== Thylakoid membrane proteome of laboratory-grown Arabidopsis thaliana rosette leaves [1-291 of 2038] ==

Arabidopsis thaliana Col-0 seedlings were raised for two weeks in a growth room under fluorescent light at 150 µmol photons m-2 s-1 with a 12 h photoperiod, at 21 °C by day and 18 °C by night. They were then kept in a controlled-environment chamber for three more weeks and served as the laboratory reference for plants moved outdoors. Thylakoid membranes, the chloroplast membranes that carry the light reactions of photosynthesis, were isolated from the rosettes, solubilised in detergent and digested for label-free proteomics.

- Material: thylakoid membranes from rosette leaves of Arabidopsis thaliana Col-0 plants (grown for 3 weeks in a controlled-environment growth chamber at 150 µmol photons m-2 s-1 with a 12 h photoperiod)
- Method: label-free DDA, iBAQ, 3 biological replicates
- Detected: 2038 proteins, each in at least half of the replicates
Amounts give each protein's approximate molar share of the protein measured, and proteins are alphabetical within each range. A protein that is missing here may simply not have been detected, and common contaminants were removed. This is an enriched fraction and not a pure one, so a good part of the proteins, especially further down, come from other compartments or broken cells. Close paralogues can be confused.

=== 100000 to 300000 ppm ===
{"Gene": "LHCB1.2/LHCB1.1", "Protein": "Chlorophyll a-b binding protein 3, chloroplastic"}

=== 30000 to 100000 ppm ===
{"Gene": "psbB", "Protein name": "Photosystem II CP47 reaction center protein"}
{"Gene": "psbC", "Protein name": "Photosystem II CP43 reaction center protein"}
{"Gene": "psbD", "Protein name": "Photosystem II D2 protein"}
{"Gene": "psbE", "Protein name": "Cytochrome b559 subunit alpha"}
{"Gene": "psbH", "Protein name": "Photosystem II reaction center protein H"}
{"Gene": "PSBO1", "Protein name": "Oxygen-evolving enhancer protein 1-1, chloroplastic"}

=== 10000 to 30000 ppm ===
{"Gene": "atpB", "Protein name": "ATP synthase subunit beta, chloroplastic"}
{"Gene": "atpE", "Protein name": "ATP synthase epsilon chain, chloroplastic"}
{"Gene": "LHCA3", "Protein name": "Photosystem I chlorophyll a/b-binding protein 3-1, chloroplastic"}
{"Gene": "LHCB2.2/LHCB2.1/LHCB2.4", "Protein name": "Chlorophyll a-b binding protein 2.2, chloroplastic"}
{"Gene": "LHCB4.1", "Protein name": "Chlorophyll a-b binding protein CP29.1, chloroplastic"}
{"Gene": "LHCB4.2", "Protein name": "Chlorophyll a-b binding protein CP29.2, chloroplastic"}
{"Gene": "LHCB5", "Protein name": "Chlorophyll a-b binding protein CP26, chloroplastic"}
{"Gene": "LHCB6", "Protein name": "Chlorophyll a-b binding protein, chloroplastic"}
{"Gene": "psaB", "Protein name": "Photosystem I P700 chlorophyll a apoprotein A2"}
{"Gene": "psaC", "Protein name": "Photosystem I iron-sulfur center"}
{"Gene": "PSAD2/psaD1", "Protein name": "Photosystem I reaction center subunit II-2, chloroplastic"}
{"Gene": "PSAE1", "Protein name": "Photosystem I reaction center subunit IV A, chloroplastic"}
{"Gene": "PSAF", "Protein name": "Photosystem I reaction center subunit III, chloroplastic"}
{"Gene": "PSAN", "Protein name": "Photosystem I reaction center subunit N, chloroplastic"}
{"Gene": "psbA", "Protein name": "Photosystem II protein D1"}
{"Gene": "psbF", "Protein name": "Cytochrome b559 subunit beta"}
{"Gene": "PSBP1", "Protein name": "Oxygen-evolving enhancer protein 2-1, chloroplastic"}
{"Gene": "PSBQ1", "Protein name": "Oxygen-evolving enhancer protein 3-1, chloroplastic"}

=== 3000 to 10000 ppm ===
{"Gene": "ATPC1", "Name": "ATP synthase gamma chain 1, chloroplastic"}
{"Gene": "ATPD", "Name": "ATP synthase subunit delta, chloroplastic"}
{"Gene": "atpF", "Name": "ATP synthase subunit b, chloroplastic"}
{"Gene": "LHCA1", "Name": "Chlorophyll a-b binding protein 6, chloroplastic"}
{"Gene": "LHCA4", "Name": "Chlorophyll a-b binding protein 4, chloroplastic"}
{"Gene": "LHCB3", "Name": "Chlorophyll a-b binding protein 3, chloroplastic"}
{"Gene": "PAP6", "Name": "Plastid-lipid-associated protein 6, chloroplastic"}
{"Gene": "PDE334", "Name": "AT4g32260/F10M6_100"}
{"Gene": "petA", "Name": "Cytochrome f"}
{"Gene": "petC", "Name": "Cytochrome b6-f complex iron-sulfur subunit, chloroplastic"}
{"Gene": "psaA", "Name": "Photosystem I P700 chlorophyll a apoprotein A1"}
{"Gene": "PSAE2", "Name": "Photosystem I reaction center subunit IV B, chloroplastic"}
{"Gene": "PSAG", "Name": "Photosystem I reaction center subunit V, chloroplastic"}
{"Gene": "PSAK", "Name": "Photosystem I reaction center subunit psaK, chloroplastic"}
{"Gene": "PSAL", "Name": "Photosystem I reaction center subunit XI, chloroplastic"}
{"Gene": "PSBO2", "Name": "Oxygen-evolving enhancer protein 1-2, chloroplastic"}
{"Gene": "PSBQ2", "Name": "Oxygen-evolving enhancer protein 3-2, chloroplastic"}
{"Gene": "PSBS", "Name": "Photosystem II 22 kDa protein, chloroplastic"}
{"Gene": "PTAC16", "Name": "Protein PLASTID TRANSCRIPTIONALLY ACTIVE 16, chloroplastic"}
{"Gene": "RCA", "Name": "Ribulose bisphosphate carboxylase/oxygenase activase, chloroplastic"}

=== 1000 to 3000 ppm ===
{"Gene": "At1g07660", "Protein name": "Histone H4"}
{"Gene": "At1g54780", "Protein name": "UPF0603 protein At1g54780, chloroplastic"}
{"Gene": "At3g46030/H2B/At1g07790/…", "Protein name": "Histone H2B.7"}
{"Gene": "At3g61870", "Protein name": "Plant/protein"}
{"Gene": "ATPA", "Protein name": "ATP synthase subunit alpha, mitochondrial"}
{"Gene": "CAS", "Protein name": "Calcium sensing receptor, chloroplastic"}
{"Gene": "CP31A", "Protein name": "31 kDa ribonucleoprotein, chloroplastic"}
{"Gene": "CURT1A", "Protein name": "Protein CURVATURE THYLAKOID 1A, chloroplastic"}
{"Gene": "CURT1B", "Protein name": "Protein CURVATURE THYLAKOID 1B, chloroplastic"}
{"Gene": "DRT112", "Protein name": "Plastocyanin major isoform, chloroplastic"}
{"Gene": "F13I12.120", "Protein name": "Thylakoid soluble phosphoprotein"}
{"Gene": "FIP", "Protein name": "AT5g02160"}
{"Gene": "FTSH1", "Protein name": "ATP-dependent zinc metalloprotease FTSH 1, chloroplastic"}
{"Gene": "FTSH2", "Protein name": "ATP-dependent zinc metalloprotease FTSH 2, chloroplastic"}
{"Gene": "LFNR1", "Protein name": "Ferredoxin--NADP reductase, leaf isozyme 1, chloroplastic"}
{"Gene": "LFNR2", "Protein name": "Ferredoxin--NADP reductase, leaf isozyme 2, chloroplastic"}
{"Gene": "LHB1B2", "Protein name": "Chlorophyll a-b binding protein, chloroplastic"}
{"Gene": "LHCA2", "Protein name": "Photosystem I chlorophyll a/b-binding protein 2, chloroplastic"}
{"Gene": "petB", "Protein name": "Cytochrome b6"}
{"Gene": "PGRL1A", "Protein name": "PGR5-like protein 1A, chloroplastic"}
{"Gene": "PLAT1", "Protein name": "PLAT domain-containing protein 1"}
{"Gene": "PSAH1/PSAH2", "Protein name": "Photosystem I reaction center subunit VI-1, chloroplastic"}
{"Gene": "PSB33", "Protein name": "Rieske (2Fe-2S) domain-containing protein"}
{"Gene": "PSBR", "Protein name": "Photosystem II 10 kDa polypeptide, chloroplastic"}
{"Gene": "TL29", "Protein name": "Thylakoid lumenal 29 kDa protein, chloroplastic"}

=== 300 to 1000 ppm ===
{"Gene": "A2/A4/A3/…", "Description": "Elongation factor 1-alpha 2"}
{"Gene": "AAC1", "Description": "ADP,ATP carrier protein 1, mitochondrial"}
{"Gene": "APE1", "Description": "Acclimation of photosynthesis to environment"}
{"Gene": "At1g54500", "Description": "At1g54500/F20D21_31"}
{"Gene": "At1g54690/At1g08880/At3g20670", "Description": "Probable histone H2AXb"}
{"Gene": "At4g02530", "Description": "Thylakoid lumenal 16.5 kDa protein, chloroplastic"}
{"Gene": "At5g08690/At5g08670/At5g08680", "Description": "ATP synthase subunit beta-2, mitochondrial"}
{"Gene": "atpH", "Description": "ATP synthase subunit c, chloroplastic"}
{"Gene": "atpI", "Description": "ATP synthase subunit a, chloroplastic"}
{"Gene": "BCA1", "Description": "Beta carbonic anhydrase 1, chloroplastic"}
{"Gene": "CHLM", "Description": "Magnesium protoporphyrin IX methyltransferase, chloroplastic"}
{"Gene": "CHLP", "Description": "Geranylgeranyl diphosphate reductase, chloroplastic"}
{"Gene": "CLPC1", "Description": "Chaperone protein ClpC1, chloroplastic"}
{"Gene": "CRD1", "Description": "Magnesium-protoporphyrin IX monomethyl ester [oxidative] cyclase, chloroplastic"}
{"Gene": "CURT1C", "Description": "Protein CURVATURE THYLAKOID 1C, chloroplastic"}
{"Gene": "CYP74A", "Description": "Allene oxide synthase, chloroplastic"}
{"Gene": "DTC", "Description": "Mitochondrial dicarboxylate/tricarboxylate transporter DTC"}
{"Gene": "EIF4A1", "Description": "Eukaryotic initiation factor 4A-1"}
{"Gene": "ENH1", "Description": "Rubredoxin family protein"}
{"Gene": "ERD14", "Description": "Dehydrin ERD14"}
{"Gene": "FBA2", "Description": "Fructose-bisphosphate aldolase 2, chloroplastic"}
{"Gene": "FLU", "Description": "Protein FLUORESCENT IN BLUE LIGHT, chloroplastic"}
{"Gene": "FTSH5", "Description": "ATP-dependent zinc metalloprotease FTSH 5, chloroplastic"}
{"Gene": "HCF136", "Description": "Photosystem II stability/assembly factor HCF136, chloroplastic"}
{"Gene": "HCF244", "Description": "Protein HIGH CHLOROPHYLL FLUORESCENCE PHENOTYPE 244, chloroplastic"}
{"Gene": "HTR4", "Description": "Histone H3.3"}
{"Gene": "LHCB4.3", "Description": "Chlorophyll a-b binding protein CP29.3, chloroplastic"}
{"Gene": "LIR1", "Description": "Light-regulated protein 1, chloroplastic"}
{"Gene": "LOX2", "Description": "Lipoxygenase 2, chloroplastic"}
{"Gene": "MPH1", "Description": "Protein MAINTENANCE OF PSII UNDER HIGH LIGHT 1"}
{"Gene": "OEP161", "Description": "Outer envelope pore protein 16-1, chloroplastic"}
{"Gene": "OEP6", "Description": "At3g63160"}
{"Gene": "PAP1", "Description": "Probable plastid-lipid-associated protein 1, chloroplastic"}
{"Gene": "PAP3", "Description": "Probable plastid-lipid-associated protein 3, chloroplastic"}
{"Gene": "PAP4", "Description": "Probable plastid-lipid-associated protein 4, chloroplastic"}
{"Gene": "petD", "Description": "Cytochrome b6-f complex subunit 4"}
{"Gene": "PGR5", "Description": "Protein PROTON GRADIENT REGULATION 5, chloroplastic"}
{"Gene": "PNSL4", "Description": "Photosynthetic NDH subunit of lumenal location 4, chloroplastic"}
{"Gene": "PSB27-1", "Description": "Photosystem II repair protein PSB27-H1, chloroplastic"}
{"Gene": "rbcL", "Description": "Ribulose bisphosphate carboxylase large chain"}
{"Gene": "RBCS-3B/RBCS-2B", "Description": "Ribulose bisphosphate carboxylase small subunit 3B, chloroplastic"}
{"Gene": "RIQ1", "Description": "Wiskott-aldrich syndrome family protein, putative (DUF1118)"}
{"Gene": "RPL1", "Description": "Large ribosomal subunit protein uL1c"}
{"Gene": "RPL12B", "Description": "Large ribosomal subunit protein uL11y"}
{"Gene": "rpl16", "Description": "Large ribosomal subunit protein uL16c"}
{"Gene": "RPL23AB/RPL23AA", "Description": "Large ribosomal subunit protein uL23y"}
{"Gene": "RPL27", "Description": "Large ribosomal subunit protein bL27c"}
{"Gene": "RPL29", "Description": "Large ribosomal subunit protein uL29c"}
{"Gene": "RPL3A", "Description": "Large ribosomal subunit protein uL3c"}
{"Gene": "RPL4", "Description": "Large ribosomal subunit protein uL4c"}
{"Gene": "RPL6", "Description": "Large ribosomal subunit protein uL6c"}
{"Gene": "RPL9", "Description": "Large ribosomal subunit protein bL9c"}
{"Gene": "RPP0B/RPP0A/RPP0C", "Description": "Large ribosomal subunit protein uL10y"}
{"Gene": "rps11", "Description": "Small ribosomal subunit protein uS11c"}
{"Gene": "RPS14B", "Description": "Small ribosomal subunit protein uS11y"}
{"Gene": "RPS17B/RPS17C/RPS17D/…", "Description": "Small ribosomal subunit protein eS17y"}
{"Gene": "rps18", "Description": "Small ribosomal subunit protein bS18c"}
{"Gene": "RPS28A", "Description": "Small ribosomal subunit protein eS28z/eS28y"}
{"Gene": "RUB2/RUB1", "Description": "Ubiquitin-NEDD8-like protein RUB2"}
{"Gene": "STR4", "Description": "Rhodanese-like domain-containing protein 4, chloroplastic"}
{"Gene": "STR9", "Description": "Rhodanese-like domain-containing protein 9, chloroplastic"}
{"Gene": "TGG2", "Description": "Myrosinase 2"}
{"Gene": "THF1", "Description": "Protein THYLAKOID FORMATION 1, chloroplastic"}
{"Gene": "TIC62", "Description": "Protein TIC 62, chloroplastic"}
{"Gene": "TUFA", "Description": "Elongation factor Tu, chloroplastic"}
{"Gene": "VDAC1", "Description": "Mitochondrial outer membrane protein porin 1"}
{"Gene": "VDAC3", "Description": "Mitochondrial outer membrane protein porin 3"}
{"Gene": "YCF37", "Description": "At2g23670/F26B6.32"}
{"Gene": "ycf4", "Description": "Photosystem I assembly protein Ycf4"}

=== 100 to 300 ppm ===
{"Gene name": "AIG2B", "Protein name": "Protein AIG2 B"}
{"Gene name": "AOC2", "Protein name": "Allene oxide cyclase 2, chloroplastic"}
{"Gene name": "APXT", "Protein name": "L-ascorbate peroxidase T, chloroplastic"}
{"Gene name": "ARASP", "Protein name": "Membrane metalloprotease ARASP, chloroplastic"}
{"Gene name": "At1g03680", "Protein name": "Thioredoxin M1, chloroplastic"}
{"Gene name": "At1g14345", "Protein name": "NAD(P)-linked oxidoreductase superfamily protein"}
{"Gene name": "At1g21500", "Protein name": "F24J8.11 protein"}
{"Gene name": "At1g57720", "Protein name": "Probable elongation factor 1-gamma 2"}
{"Gene name": "At2g21160", "Protein name": "Translocon-associated protein subunit alpha"}
{"Gene name": "At2g21960", "Protein name": "Expressed protein"}
{"Gene name": "At2g34460", "Protein name": "Uncharacterized protein At2g34460, chloroplastic"}
{"Gene name": "At3g15360", "Protein name": "Thioredoxin M4, chloroplastic"}
{"Gene name": "At3g22210", "Protein name": "At3g22210"}
{"Gene name": "At3g52300", "Protein name": "ATP synthase subunit d, mitochondrial"}
{"Gene name": "At3g59780", "Protein name": "Rhodanese/Cell cycle control phosphatase superfamily protein"}
{"Gene name": "At4g13200", "Protein name": "Uncharacterized protein At4g13200, chloroplastic"}
{"Gene name": "At4g27700", "Protein name": "Rhodanese-like domain-containing protein 14, chloroplastic"}
{"Gene name": "At4g30010", "Protein name": "AT4g30010/F6G3_40"}
{"Gene name": "At5g13450", "Protein name": "ATP synthase subunit O, mitochondrial"}
{"Gene name": "At5g14910", "Protein name": "AT5g14910/F2G14_30"}
{"Gene name": "At5g47190", "Protein name": "Large ribosomal subunit protein bL19cy"}
{"Gene name": "ATOZI1", "Protein name": "AT0ZI1 protein"}
{"Gene name": "ATP4", "Protein name": "ATP synthase protein MI25"}
{"Gene name": "BIP2", "Protein name": "Heat shock 70 kDa protein BIP2"}
{"Gene name": "BOU", "Protein name": "Mitochondrial carnitine/acylcarnitine carrier-like protein"}
{"Gene name": "CCB1", "Protein name": "Protein COFACTOR ASSEMBLY OF COMPLEX C SUBUNIT B CCB1, chloroplastic"}
{"Gene name": "COX6B-1", "Protein name": "Cytochrome c oxidase subunit 6b-1"}
{"Gene name": "CSP41B", "Protein name": "Chloroplast stem-loop binding protein of 41 kDa b, chloroplastic"}
{"Gene name": "CYP38", "Protein name": "Peptidyl-prolyl cis-trans isomerase CYP38, chloroplastic"}
{"Gene name": "DAC", "Protein name": "AT3g17930/MEB5_15"}
{"Gene name": "DEGP1", "Protein name": "Protease Do-like 1, chloroplastic"}
{"Gene name": "DL4250W", "Protein name": "At4g16450"}
{"Gene name": "EGY2", "Protein name": "Probable zinc metalloprotease EGY2, chloroplastic"}
{"Gene name": "ERD10", "Protein name": "Dehydrin ERD10"}
{"Gene name": "FBA1", "Protein name": "Fructose-bisphosphate aldolase 1, chloroplastic"}
{"Gene name": "FKBP16-4", "Protein name": "Peptidyl-prolyl cis-trans isomerase FKBP16-4, chloroplastic"}
{"Gene name": "FKBP17-2", "Protein name": "Peptidyl-prolyl cis-trans isomerase FKBP17-2, chloroplastic"}
{"Gene name": "GDCST", "Protein name": "Aminomethyltransferase, mitochondrial"}
{"Gene name": "GLN2", "Protein name": "Glutamine synthetase, chloroplastic/mitochondrial"}
{"Gene name": "GRF1", "Protein name": "14-3-3-like protein GF14 chi"}
{"Gene name": "GSTF10", "Protein name": "Glutathione S-transferase F10"}
{"Gene name": "HSP90-2", "Protein name": "Heat shock protein 90-2"}
{"Gene name": "LEA26", "Protein name": "At2g44060"}
{"Gene name": "LIL3.1", "Protein name": "Light-harvesting complex-like protein 3 isotype 1, chloroplastic"}
{"Gene name": "LPA3", "Protein name": "Protein LPA3"}
{"Gene name": "MED24.18", "Protein name": "Thioredoxin family protein"}
{"Gene name": "MFP1", "Protein name": "MAR-binding filament-like protein 1"}
{"Gene name": "MNJ8.18", "Protein name": "AT5g37360/MNJ8_150"}
{"Gene name": "MPPalpha1", "Protein name": "Probable mitochondrial-processing peptidase subunit alpha-1, mitochondrial"}
{"Gene name": "MPPbeta", "Protein name": "Probable mitochondrial-processing peptidase subunit beta, mitochondrial"}
{"Gene name": "MPT3", "Protein name": "Mitochondrial phosphate carrier protein 3, mitochondrial"}
{"Gene name": "NAP1;2", "Protein name": "Nucleosome assembly protein 1;2"}
{"Gene name": "ndhH", "Protein name": "NAD(P)H-quinone oxidoreductase subunit H, chloroplastic"}
{"Gene name": "ndhI", "Protein name": "NAD(P)H-quinone oxidoreductase subunit I, chloroplastic"}
{"Gene name": "ndhN", "Protein name": "NAD(P)H-quinone oxidoreductase subunit N, chloroplastic"}
{"Gene name": "ndhU", "Protein name": "NAD(P)H-quinone oxidoreductase subunit U, chloroplastic"}
{"Gene name": "NUCL1", "Protein name": "Nucleolin 1"}
{"Gene name": "OHP1", "Protein name": "Light-harvesting complex-like protein OHP1, chloroplastic"}
{"Gene name": "OHP2", "Protein name": "Light-harvesting complex-like protein OHP2, chloroplastic"}
{"Gene name": "PAP12", "Protein name": "Probable plastid-lipid-associated protein 12, chloroplastic"}
{"Gene name": "PAP2", "Protein name": "Probable plastid-lipid-associated protein 2, chloroplastic"}
{"Gene name": "PAP8", "Protein name": "Probable plastid-lipid-associated protein 8, chloroplastic"}
{"Gene name": "PAP9", "Protein name": "Probable plastid-lipid-associated protein 9, chloroplastic"}
{"Gene name": "PCAP1", "Protein name": "Plasma membrane-associated cation-binding protein 1"}
{"Gene name": "PETs", "Protein name": "Polyprotein of EF-Ts, chloroplastic"}
{"Gene name": "PHB3", "Protein name": "Prohibitin-3, mitochondrial"}
{"Gene name": "PLAT2", "Protein name": "PLAT domain-containing protein 2"}
{"Gene name": "PMDH2", "Protein name": "Malate dehydrogenase 2, peroxisomal"}
{"Gene name": "PNSB1", "Protein name": "Photosynthetic NDH subunit of subcomplex B 1, chloroplastic"}
{"Gene name": "PNSB2", "Protein name": "Photosynthetic NDH subunit of subcomplex B 2, chloroplastic"}
{"Gene name": "PNSL1", "Protein name": "Photosynthetic NDH subunit of lumenal location 1, chloroplastic"}
{"Gene name": "PNSL2", "Protein name": "Photosynthetic NDH subunit of lumenal location 2, chloroplastic"}
{"Gene name": "PNSL3", "Protein name": "Photosynthetic NDH subunit of lumenal location 3, chloroplastic"}
{"Gene name": "PNSL5", "Protein name": "Photosynthetic NDH subunit of lumenal location 5, chloroplastic"}
{"Gene name": "PORB", "Protein name": "Protochlorophyllide reductase B, chloroplastic"}
{"Gene name": "PORC", "Protein name": "Protochlorophyllide reductase C, chloroplastic"}
{"Gene name": "PPL1", "Protein name": "PsbP-like protein 1, chloroplastic"}
{"Gene name": "PPOX1", "Protein name": "Protoporphyrinogen oxidase 1, chloroplastic"}
{"Gene name": "PRXQ", "Protein name": "Peroxiredoxin Q, chloroplastic"}
{"Gene name": "PSAO", "Protein name": "Photosystem I subunit O"}
{"Gene name": "PSBT", "Protein name": "Photosystem II 5 kDa protein, chloroplastic"}
{"Gene name": "PSRP2", "Protein name": "Small ribosomal subunit protein cS22"}
{"Gene name": "QCR9", "Protein name": "Cytochrome b-c1 complex subunit 9, mitochondrial"}
{"Gene name": "RH3", "Protein name": "DEAD-box ATP-dependent RNA helicase 3, chloroplastic"}
{"Gene name": "RIQ2", "Protein name": "Transmembrane protein, putative (DUF1118)"}
{"Gene name": "RPL10", "Protein name": "Large ribosomal subunit protein uL10c"}
{"Gene name": "RPL11", "Protein name": "Large ribosomal subunit protein uL11c"}
{"Gene name": "RPL11A/RPL11B", "Protein name": "Large ribosomal subunit protein uL5z"}
{"Gene name": "RPL12C/RPL12A", "Protein name": "Large ribosomal subunit protein bL12cx"}
{"Gene name": "RPL13B", "Protein name": "Large ribosomal subunit protein eL13z"}
{"Gene name": "rpl14", "Protein name": "Large ribosomal subunit protein uL14c"}
{"Gene name": "RPL14B", "Protein name": "Large ribosomal subunit protein eL14y"}
{"Gene name": "RPL15", "Protein name": "Large ribosomal subunit protein uL15c"}
{"Gene name": "RPL17", "Protein name": "Large ribosomal subunit protein bL17c"}
{"Gene name": "RPL19A", "Protein name": "Large ribosomal subunit protein eL19x"}
{"Gene name": "rpl2-A", "Protein name": "Large ribosomal subunit protein uL2cz/uL2cy"}
{"Gene name": "RPL21", "Protein name": "Large ribosomal subunit protein bL21c"}
{"Gene name": "RPL21E/RPL21A", "Protein name": "Large ribosomal subunit protein eL21x/eL21w"}
{"Gene name": "RPL23A", "Protein name": "Large ribosomal subunit protein uL14x/uL14z/uL14y"}
{"Gene name": "RPL24B/RPL24A", "Protein name": "Large ribosomal subunit protein eL24y"}
{"Gene name": "RPL26A", "Protein name": "Large ribosomal subunit protein uL24z"}
{"Gene name": "RPL30C/RPL30A", "Protein name": "Large ribosomal subunit protein eL30x"}
{"Gene name": "RPL31", "Protein name": "Large ribosomal subunit protein bL31c"}
{"Gene name": "rpl32", "Protein name": "Large ribosomal subunit protein bL32c"}
{"Gene name": "RPL32A", "Protein name": "Large ribosomal subunit protein eL32z"}
{"Gene name": "RPL35", "Protein name": "Large ribosomal subunit protein bL35c"}
{"Gene name": "RPL5", "Protein name": "Large ribosomal subunit protein uL5c"}
{"Gene name": "RPL5A", "Protein name": "Large ribosomal subunit protein uL18z"}
{"Gene name": "RPL6C/RPL6B", "Protein name": "Large ribosomal subunit protein eL6x"}
{"Gene name": "RPL9B", "Protein name": "Large ribosomal subunit protein uL6z/uL6y"}
{"Gene name": "RPS1", "Protein name": "Small ribosomal subunit protein bS1c"}
{"Gene name": "rps12-A", "Protein name": "Small ribosomal subunit protein uS12cz/uS12cy"}
{"Gene name": "RPS13", "Protein name": "Small ribosomal subunit protein uS13c"}
{"Gene name": "rps15", "Protein name": "Small ribosomal subunit protein uS15c"}
{"Gene name": "RPS15A", "Protein name": "Small ribosomal subunit protein uS19u"}
{"Gene name": "RPS15AA/RPS15AD", "Protein name": "Small ribosomal subunit protein uS8z/uS8w"}
{"Gene name": "RPS17", "Protein name": "Small ribosomal subunit protein uS17c"}
{"Gene name": "RPS18A", "Protein name": "Small ribosomal subunit protein uS13z/uS13y/uS13x"}
{"Gene name": "rps19", "Protein name": "Small ribosomal subunit protein uS19c"}
{"Gene name": "RPS19A", "Protein name": "Small ribosomal subunit protein eS19z"}
{"Gene name": "RPS20", "Protein name": "Small ribosomal subunit protein bS20c"}
{"Gene name": "RPS25B", "Protein name": "Small ribosomal subunit protein eS25y"}
{"Gene name": "RPS28C", "Protein name": "Small ribosomal subunit protein eS28x"}
{"Gene name": "RPS2C", "Protein name": "Small ribosomal subunit protein uS5x"}
{"Gene name": "rps3", "Protein name": "Small ribosomal subunit protein uS3c"}
{"Gene name": "RPS30A", "Protein name": "Small ribosomal subunit protein eS30z/eS30y/eS30x"}
{"Gene name": "RPS3A", "Protein name": "Small ribosomal subunit protein uS3z"}
{"Gene name": "rps4", "Protein name": "Small ribosomal subunit protein uS4c"}
{"Gene name": "RPS4A/RPS4D/RPS4B", "Protein name": "Small ribosomal subunit protein eS4z"}
{"Gene name": "rps5", "Protein name": "Small ribosomal subunit protein uS5c"}
{"Gene name": "RPS5A", "Protein name": "Small ribosomal subunit protein uS7z"}
{"Gene name": "RPS6", "Protein name": "Small ribosomal subunit protein bS6c"}
{"Gene name": "RPS6B", "Protein name": "Small ribosomal subunit protein eS6y"}
{"Gene name": "rps7-A", "Protein name": "Small ribosomal subunit protein uS7cz/uS7cy"}
{"Gene name": "RPS8A", "Protein name": "Small ribosomal subunit protein eS8z"}
{"Gene name": "RPS9B/RPS9C", "Protein name": "Small ribosomal subunit protein uS4z"}
{"Gene name": "RPSaA", "Protein name": "Small ribosomal subunit protein uS2z"}
{"Gene name": "RSZ22", "Protein name": "Serine/arginine-rich splicing factor RSZ22"}
{"Gene name": "SHM1", "Protein name": "Serine hydroxymethyltransferase 1, mitochondrial"}
{"Gene name": "STR10", "Protein name": "Rhodanese-like domain-containing protein 10"}
{"Gene name": "STR11", "Protein name": "Rhodanese-like domain-containing protein 11, chloroplastic"}
{"Gene name": "TPT", "Protein name": "Triose phosphate/phosphate translocator TPT, chloroplastic"}
{"Gene name": "TRX3", "Protein name": "Thioredoxin H3"}
{"Gene name": "TRXM2", "Protein name": "Thioredoxin M2, chloroplastic"}
{"Gene name": "UCR1-1/UCR1-2", "Protein name": "Cytochrome b-c1 complex subunit Rieske-1, mitochondrial"}
{"Gene name": "UCRY", "Protein name": "Cytochrome b-c1 complex subunit 10, mitochondrial"}
{"Gene name": "VDAC2", "Protein name": "Mitochondrial outer membrane protein porin 2"}
{"Gene name": "VTE3", "Protein name": "2-methyl-6-phytyl-1,4-hydroquinone methyltransferase, chloroplastic"}
{"Gene name": "Y3IP1", "Protein name": "Ycf3-interacting protein 1, chloroplastic"}
{"Gene name": "YCF54", "Protein name": "Protein YCF54, chloroplastic"}
{"Gene name": "YMF19", "Protein name": "ATP synthase protein YMF19"}
{"Gene name": "ZEP", "Protein name": "Zeaxanthin epoxidase, chloroplastic"}

The most abundant proteins are the light-harvesting complex II antenna (LHCB1, LHCB2, CP29, CP26, CP24), the photosystem II core and its lumenal oxygen-evolving subunits, photosystem I with its LHCA antenna, and ATP synthase. Cytochrome b6f and the curvature proteins CURT1A and CURT1B are also high on the list. Subunits that should be present in equal numbers in photosystem II differ several-fold here, with psbH well above D1 (psbA), so small differences in rank between subunits of one complex partly reflect how well their peptides are detected.